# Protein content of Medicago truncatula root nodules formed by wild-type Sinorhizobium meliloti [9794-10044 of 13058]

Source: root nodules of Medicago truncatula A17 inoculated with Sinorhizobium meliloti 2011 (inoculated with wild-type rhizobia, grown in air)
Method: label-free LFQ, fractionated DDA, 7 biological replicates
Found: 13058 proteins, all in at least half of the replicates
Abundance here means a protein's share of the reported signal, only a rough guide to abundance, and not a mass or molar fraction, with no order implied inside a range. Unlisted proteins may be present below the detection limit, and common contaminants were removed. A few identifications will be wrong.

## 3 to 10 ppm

| id | protein name | organism |
| --- | --- | --- |
| 11405402 | Myb DNA-binding domain protein | Medicago truncatula |
| 11406386 | DEAD-box ATP-dependent RNA helicase | Medicago truncatula |
| 11406997 | Cystathionine gamma-synthase | Medicago truncatula |
| 11407939 | F0F1-type ATP synthase, delta subunit | Medicago truncatula |
| 11408002 | C2H2 and C2HC zinc finger protein, putative | Medicago truncatula |
| 11408723 | Checkpoint protein | Medicago truncatula |
| 11409087 | Glucuronoxylan 4-O-methyltransferase | Medicago truncatula |
| 11409193 | GATA type zinc finger transcription factor family protein | Medicago truncatula |
| 11411187 | TPX2 (Targeting protein for Xklp2) family protein, putative | Medicago truncatula |
| 11411453 | Fasciclin-like arabinogalactan protein | Medicago truncatula |
| 11411738 | Transmembrane protein, putative | Medicago truncatula |
| 11412906 | Neutral amino acid transporter | Medicago truncatula |
| 11413303 | Calmodulin-domain kinase CDPK protein | Medicago truncatula |
| 11413663 | Putative | Medicago truncatula |
| 11414446 | Sugar transporter | Medicago truncatula |
| 11415051 | NF-X1-type zinc finger protein NFXL1 | Medicago truncatula |
| 11415103 | Gibberellin receptor GID1, putative | Medicago truncatula |
| 11415306 | Putative adenylylsulfatase | Medicago truncatula |
| 11416144 | Manganese-dependent ADP-ribose/CDP-alcohol diphosphatase | Medicago truncatula |
| 11416804 | FAD-binding berberine family protein | Medicago truncatula |
| 11416976 | Matrix metalloproteinase | Medicago truncatula |
| 11418719 | Protein kinase | Medicago truncatula |
| 11418888 | Ferredoxin-like protein | Medicago truncatula |
| 11419467 | Peroxidase | Medicago truncatula |
| 11420825 | Carboxyl-terminal peptidase | Medicago truncatula |
| 11421104 | DEAD-box ATP-dependent RNA helicase | Medicago truncatula |
| 11421369 | Cell cycle checkpoint control RAD9A-like protein | Medicago truncatula |
| 11422441 | Fructan exohydrolase | Medicago truncatula |
| 11423581 | ENSANGP00000004563, related | Medicago truncatula |
| 11423747 | Putative transcription factor WRKY family | Medicago truncatula |
| 11424352 | ATP-dependent RNA helicase DHX37-like protein, putative | Medicago truncatula |
| 11425328 | ABC transporter B family protein | Medicago truncatula |
| 11425747 | Protein phosphatase 2C family protein | Medicago truncatula |
| 11427599 | Glucose-inhibited division family A protein | Medicago truncatula |
| 11428042 | Ataxin-3 protein | Medicago truncatula |
| 11428886 | Dirigent protein | Medicago truncatula |
| 11429482 | ARM repeat CCCH-type zinc finger protein | Medicago truncatula |
| 11429828 | Localization and RNA pol II promoter Fmp27 domain protein | Medicago truncatula |
| 11430304 | Glycosyltransferase | Medicago truncatula |
| 11430327 | KH | Medicago truncatula |
| 11430895 | FRIGIDA-like protein | Medicago truncatula |
| 11430993 | Galactosyl transferase GMA12/MNN10 family protein | Medicago truncatula |
| 11431017 | Nucleolar complex-like protein | Medicago truncatula |
| 11431194 | Histone H2B | Medicago truncatula |
| 11431340 | BZIP transcription factor family protein | Medicago truncatula |
| 11432468 | Acyl thioesterase-like protein | Medicago truncatula |
| 11433955 | Plant/K24A2-2 protein | Medicago truncatula |
| 11434446 | Lung seven transmembrane receptor family protein | Medicago truncatula |
| 11434770 | Putative small GTPase superfamily, P-loop containing nucleoside triphosphate hydrolase | Medicago truncatula |
| 11434871 | Phytochromobilin:ferredoxin oxidoreductase | Medicago truncatula |
| 11436303 | Putative Rab-GTPase-TBC domain-containing protein | Medicago truncatula |
| 11437116 | Putative transcription factor C2H2 family | Medicago truncatula |
| 11437169 | Mediator of RNA polymerase II transcription subunit 28 | Medicago truncatula |
| 11437228 | DNA-directed RNA polymerase II | Medicago truncatula |
| 11437353 | Putative threonine--tRNA ligase | Medicago truncatula |
| 11437438 | L-ascorbate oxidase | Medicago truncatula |
| 11441256 | DUF616 family protein | Medicago truncatula |
| 11441779 | Octicosapeptide/phox/Bem1p domain kinase superfamily protein | Medicago truncatula |
| 11442231 | Harpin-induced 1 | Medicago truncatula |
| 11442905 | Putative sterile alpha motif/pointed domain-containing protein | Medicago truncatula |
| 11443137 | Putative transferase | Medicago truncatula |
| 11443849 | Putative S-phase kinase-associated protein | Medicago truncatula |
| 11444497 | Beta-hexosaminidase | Medicago truncatula |
| 11445016 | ABC transporter family protein (ATP-binding component) | Medicago truncatula |
| 11445626 | DUF1365 family protein | Medicago truncatula |
| 11445883 | Alpha/beta-hydrolase superfamily protein | Medicago truncatula |
| 11446057 | Putative S-phase kinase-associated protein | Medicago truncatula |
| 11446480 | Cation/H+ exchanger 3 | Medicago truncatula |
| 11446825 | BZIP transcription factor | Medicago truncatula |
| 25479529 | Phosphatidylinositol 3-and 4-kinase | Medicago truncatula |
| 25480267 | CASP-like protein | Medicago truncatula |
| 25480282 | Putative transcription factor C2H2 family | Medicago truncatula |
| 25480532 | Plant/T23J7-180 protein, putative | Medicago truncatula |
| 25482033 | DNA-binding protein | Medicago truncatula |
| 25482093 | Hexosyltransferase | Medicago truncatula |
| 25482659 | Embryo defective 1273 protein, putative | Medicago truncatula |
| 25483108 | Putative transcription factor Hap3/NF-YB family | Medicago truncatula |
| 25483457 | RRP12-like protein | Medicago truncatula |
| 25483485 | D111/G-patch domain protein | Medicago truncatula |
| 25483877 | Calcineurin-like metallo-phosphoesterase superfamily protein | Medicago truncatula |
| 25483937 | Putative small monomeric GTPase | Medicago truncatula |
| 25484866 | Glycosyltransferase family protein | Medicago truncatula |
| 25486260 | Heavy-metal-associated domain protein | Medicago truncatula |
| 25486289 | Photosystem I reaction center subunit III | Medicago truncatula |
| 25487479 | ATP10 protein | Medicago truncatula |
| 25487573 | Photosystem II biogenesis protein | Medicago truncatula |
| 25487854 | Putative sulfate-transporting ATPase | Medicago truncatula |
| 25488576 | NBS-LRR type disease resistance protein | Medicago truncatula |
| 25489021 | Putative transcription factor C3H family | Medicago truncatula |
| 25489555 | RING-type E3 ubiquitin transferase | Medicago truncatula |
| 25490315 | Putative transferase, protein kinase RLK-Pelle-RLCK-VIIa-2 family | Medicago truncatula |
| 25490802 | Glycoside hydrolase family 3 protein | Medicago truncatula |
| 25491076 | Myb-like DNA-binding domain protein | Medicago truncatula |
| 25491098 | Glutathione S-transferase, amino-terminal domain protein | Medicago truncatula |
| 25491144 | Dual specificity phosphatase family protein | Medicago truncatula |
| 25491849 | Endoglucanase | Medicago truncatula |
| 25491881 | Putative DNA-directed RNA polymerase III subunit RPC4 | Medicago truncatula |
| 25492896 | Putative transcription factor E2F-DP family | Medicago truncatula |
| 25495925 | Noc2p family protein | Medicago truncatula |
| 25495960 | Glycosyltransferase | Medicago truncatula |
| 25495965 | Glycosyltransferase | Medicago truncatula |
| 25496957 | Putative ribosomal protein S6 | Medicago truncatula |
| 25498431 | LRR receptor-like kinase | Medicago truncatula |
| 25498706 | DUF740 family protein | Medicago truncatula |
| 25498749 | GDSL-like lipase/acylhydrolase | Medicago truncatula |
| 25499068 | Putative BSD domain-containing protein | Medicago truncatula |
| 25499203 | Hexosyltransferase | Medicago truncatula |
| 25499636 | Photosystem II reaction center PsbP family protein | Medicago truncatula |
| 25500180 | NADP-dependent alkenal double bond reductase | Medicago truncatula |
| 25500330 | Cytochrome P450 family 88 protein | Medicago truncatula |
| 25500670 | ABA-inducible bHLH-type transcription factor | Medicago truncatula |
| 25500955 | Glycosyl hydrolase family 16 xyloglucan endotransglycosylase | Medicago truncatula |
| 25501667 | Catalytic/pyridoxal phosphate-binding protein | Medicago truncatula |
| 25502745 | Putative major facilitator superfamily domain-containing protein | Medicago truncatula |
| A0A072TNV0 | 1-phosphatidylinositol-3-phosphate 5-kinase | Medicago truncatula |
| A0A072TT13 | Pre-mRNA splicing factor ATP-dependent RNA helicase | Medicago truncatula |
| A0A072TUA9 | ATP-binding microtubule motor family protein | Medicago truncatula |
| A0A072TUP0 | Trehalose 6-phosphate phosphatase | Medicago truncatula |
| A0A072U027 | p-loop nucleoside triphosphate hydrolase superfamily protein | Medicago truncatula |
| A0A072U144 | Titan9, putative | Medicago truncatula |
| A0A072U2D5 | Cinnamyl alcohol dehydrogenase | Medicago truncatula |
| A0A072U2X8 | E3 ubiquitin-protein ligase | Medicago truncatula |
| A0A072U369 | Lysosomal pro-X carboxypeptidase-like protein | Medicago truncatula |
| A0A072U3L3 | Glutamate carboxypeptidase, putative | Medicago truncatula |
| A0A072U7V9 | NSP-interacting kinase-like protein | Medicago truncatula |
| A0A072UBU3 | Putative PA domain, presenilin/signal peptide peptidase | Medicago truncatula |
| A0A072UCV2 | Endoribonuclease/kinase IRE1-like protein | Medicago truncatula |
| A0A072ULP3 | S-acyltransferase | Medicago truncatula |
| A0A072UNI6 | SNI1-like protein | Medicago truncatula |
| A0A072UPV3 | O-acetyltransferase family protein | Medicago truncatula |
| A0A072UQM9 | Import component Toc86/159, G and M domain protein | Medicago truncatula |
| A0A072URS5 | BAAT/acyl-CoA thioester hydrolase carboxy-terminal protein | Medicago truncatula |
| A0A072V0U8 | Glycolipid transfer protein (GLTP) family protein | Medicago truncatula |
| A0A072V236 | GRAS family transcription factor | Medicago truncatula |
| A0A072V9L7 | Nucleotidyltransferase family protein | Medicago truncatula |
| A0A072VG88 | Putative UDP-3-O-acyl-N-acetylglucosamine deacetylase | Medicago truncatula |
| A0A072VGY3 | Potassium transporter | Medicago truncatula |
| A0A072VHD3 | DENN (AEX-3) domain protein | Medicago truncatula |
| A0A072VJ17 | Glutathione S-transferase, amino-terminal domain protein | Medicago truncatula |
| A0A072VMQ2 | ABC transporter family protein | Medicago truncatula |
| A0A072VMX6 | alpha-1,2-Mannosidase | Medicago truncatula |
| A0A072VNK8 | Transcription factor jumonji (JmjC) domain protein, putative | Medicago truncatula |
| A0A072VU01 | Putative stress up-regulated Nod 19 | Medicago truncatula |
| A0A072VXV5 | Alpha-galactosidase | Medicago truncatula |
| B7FND9 | Fatty acid 2-hydroxylase-like protein | Medicago truncatula |
| clpS2 | Putative ATP-dependent Clp protease adapter protein clpS2 | Sinorhizobium meliloti |
| dac | Putative penicillin-binding precursor (D-alanyl-D-alanine carboxypeptidase fraction A) transmembrane protein | Sinorhizobium meliloti |
| ddl | putative D-alanine--D-alanine ligase | Sinorhizobium meliloti |
| deoA | putative thymidine phosphorylase transmembrane protein | Sinorhizobium meliloti |
| fabZ | putative 3R-hydroxymyristoyl-acyl carrier protein dehydratase | Sinorhizobium meliloti |
| fdhE | Formate dehydrogenase accessory protein FdhE | Sinorhizobium meliloti |
| folE | putative GTP cyclohydrolase I | Sinorhizobium meliloti |
| ftsX | Cell division protein | Sinorhizobium meliloti |
| fur | Iron/manganese-dependent transcriptional regulator,repressor of the sitABCD operon in the presence of Mn(II) | Sinorhizobium meliloti |
| G7I6Z2 | AFG1-family ATPase | Medicago truncatula |
| G7IHX8 | DNA repair-like proteinRadA | Medicago truncatula |
| G7IU31 | MAP kinase kinase kinase-like protein | Medicago truncatula |
| G7J3Y9 | Putative alcohol dehydrogenase | Medicago truncatula |
| G7JBA9 | NF-X1-type zinc finger protein NFXL2 | Medicago truncatula |
| G7JBF2 | Calmodulin-binding protein | Medicago truncatula |
| G7JE53 | Glycoside hydrolase family 17 protein | Medicago truncatula |
| G7JEW2 | F-box protein SKIP16 | Medicago truncatula |
| G7JJ54 | Acyl-CoA-binding domain protein | Medicago truncatula |
| G7JP67 | DUF8204 domain-containing protein | Medicago truncatula |
| G7JR41 | Pectin acetylesterase | Medicago truncatula |
| G7JUA9 | Ypt/Rab-GAP domain of gyp1p superfamily protein | Medicago truncatula |
| G7JZV6 | Pyruvate kinase | Medicago truncatula |
| G7K092 | Polygalacturonase | Medicago truncatula |
| G7K2S5 | WAT1-related protein | Medicago truncatula |
| G7K9G7 | Thioredoxin-like protein | Medicago truncatula |
| G7K9K2 | Extra-large GTP-binding protein | Medicago truncatula |
| G7KFE6 | Protein DETOXIFICATION | Medicago truncatula |
| G7KG68 | Putative sec1-like protein | Medicago truncatula |
| G7KH96 | Tyrosine specific protein phosphatase family protein | Medicago truncatula |
| G7KI90 | CDK-activating kinase assembly factor MAT1, putative | Medicago truncatula |
| G7KQL8 | Haloacid dehalogenase-like hydrolase family protein | Medicago truncatula |
| G7KRS9 | CW-type zinc-finger protein | Medicago truncatula |
| G7KZX1 | O-acyltransferase WSD1-like protein | Medicago truncatula |
| G7L2K0 | Putative methyltransferase transcription regulator SET family | Medicago truncatula |
| G7L7X6 | Serine/threonine-protein phosphatase | Medicago truncatula |
| G7LB45 | Serine/threonine phosphatase family, 2C domain protein | Medicago truncatula |
| G7LI40 | CAZy family GT29 glycosyltransferase | Medicago truncatula |
| ID:35917217 | hypothetical protein | Sinorhizobium meliloti |
| ID:35934862 | Putative methanol dehydrogenase protein,large subunit | Sinorhizobium meliloti |
| ID:35935289 | Inositol-phosphate phosphatase | Sinorhizobium meliloti |
| ID:35936401 | Hypothetical protein | Sinorhizobium meliloti |
| ID:35937099 | Putative sugar uptake ABC transporter ATP-binding protein | Sinorhizobium meliloti |
| ID:35937434 | hypothetical protein | Sinorhizobium meliloti |
| ID:35937870 | hypothetical protein | Sinorhizobium meliloti |
| ID:35938000 | hypothetical protein,contains Tetratricopeptide repeat regions | Sinorhizobium meliloti |
| ID:35938174 | hypothetical protein | Sinorhizobium meliloti |
| ID:35938280 | Hypothetical protein | Sinorhizobium meliloti |
| ID:35938356 | hypothetical protein | Sinorhizobium meliloti |
| ID:35938366 | Putative sugar uptake ABC transporter periplasmic solute-binding protein precursor | Sinorhizobium meliloti |
| ID:35965283 | Putative zinc-type alcohol dehydrogenase | Sinorhizobium meliloti |
| ID:35965421 | Putative heavy metal transporting ATPase | Sinorhizobium meliloti |
| ID:35965505 | Putative transcriptional regulator | Sinorhizobium meliloti |
| ID:35965844 | Putative sensor histidine kinase transmembrane protein | Sinorhizobium meliloti |
| ID:35965987 | putative transmembrane protein | Sinorhizobium meliloti |
| ID:35966293 | hypothetical protein | Sinorhizobium meliloti |
| ID:35966328 | hypothetical protein | Sinorhizobium meliloti |
| ID:35966380 | hypothetical protein | Sinorhizobium meliloti |
| ID:35966530 | Hypothetical protein | Sinorhizobium meliloti |
| ID:35967169 | Hypothetical protein | Sinorhizobium meliloti |
| ID:35967358 | Short-chain dehydrogenase/reductase involved in ribonic-gamma-lactone | Sinorhizobium meliloti |
| ID:35967462 | putative transmembrane protein | Sinorhizobium meliloti |
| ID:35967721 | hypothetical protein | Sinorhizobium meliloti |
| ID:35967960 | Hypothetical protein | Sinorhizobium meliloti |
| ID:35968101 | hypothetical protein | Sinorhizobium meliloti |
| ID:35968220 | Putative polyol ABC transporter,ATP-binding component | Sinorhizobium meliloti |
| ID:35968395 | hypothetical protein | Sinorhizobium meliloti |
| ID:35968492 | Transcription regulator TetR family | Sinorhizobium meliloti |
| ID:35968874 | hypothetical protein | Sinorhizobium meliloti |
| ID:35968889 | hypothetical protein | Sinorhizobium meliloti |
| ID:35968940 | Membrane-bound lytic murein transglycosylase precursor | Sinorhizobium meliloti |
| ID:35973190 | Putative DNA/RNA helicase | Sinorhizobium meliloti |
| ID:35973223 | hypothetical protein | Sinorhizobium meliloti |
| ID:35973301 | Putative arylesterase | Sinorhizobium meliloti |
| MTR_0003s0210 | Nodule Cysteine-Rich (NCR) secreted peptide | Medicago truncatula |
| MTR_0024s0060 | COX assembly mitochondrial protein | Medicago truncatula |
| MTR_1g022485 | Nuclease in basal defense response protein | Medicago truncatula |
| MTR_1g037680 | Thioredoxin-like protein | Medicago truncatula |
| MTR_1g103730 | XS domain protein | Medicago truncatula |
| MTR_1g109500 | Alpha/beta fold hydrolase | Medicago truncatula |
| MTR_1g110670 | Monoglyceride lipase, putative | Medicago truncatula |
| MTR_2g028230 | Sodium/hydrogen exchanger | Medicago truncatula |
| MTR_2g079030 | Protein DETOXIFICATION | Medicago truncatula |
| MTR_2g085135 | NAD(P)-linked oxidoreductase superfamily protein, putative | Medicago truncatula |
| MTR_4g007095 | Phosphatidyl-N-methylethanolamine N-methyltransferase | Medicago truncatula |
| MTR_4g026450 | Putative cadmium-transporting ATPase | Medicago truncatula |
| MTR_4g081190 | ABC transporter B family protein | Medicago truncatula |
| MTR_4g124090 | Chromatin-remodeling complex ATPase chain | Medicago truncatula |
| MTR_4g131190 | Replication termination factor 2 | Medicago truncatula |
| MTR_5g047670 | Nodule Cysteine-Rich (NCR) secreted peptide | Medicago truncatula |
| MTR_7g071385 | Nodule Cysteine-Rich (NCR) secreted peptide | Medicago truncatula |
| MTR_7g087490 | Transmembrane protein, putative | Medicago truncatula |
| MTR_7g089910 | Transmembrane amino acid transporter family protein | Medicago truncatula |
| MTR_7g100340 | Uncharacterized protein | Medicago truncatula |
| MTR_8g087660 | Uncharacterized protein | Medicago truncatula |
| MTR_8g107070 | RAB GTPase-like protein A2D | Medicago truncatula |
| phnL | Putative phosphonate uptake ABC transporter ATP-binding protein | Sinorhizobium meliloti |
| pip3 | Putative proline iminopeptidase | Sinorhizobium meliloti |
| psbC | Photosystem II CP43 reaction center protein | Medicago truncatula |
| recG | putative ATP-dependent DNA helicase | Sinorhizobium meliloti |
| rnpA | putative ribonuclease P protein component (protein C5) | Sinorhizobium meliloti |
| rps19 | 30S ribosomal protein S19 | Medicago truncatula |
| rps2 | 30S ribosomal protein S2 | Medicago truncatula |
| ruvA | putative holliday junction DNA helicase | Sinorhizobium meliloti |
| thrC2 | ThrC2 threonine synthase | Sinorhizobium meliloti |
| ubiA | putative 4-hydroxybenzoate octaprenyltransferase transmembrane protein | Sinorhizobium meliloti |
| uppP | Putative undecaprenyl-diphosphatase | Sinorhizobium meliloti |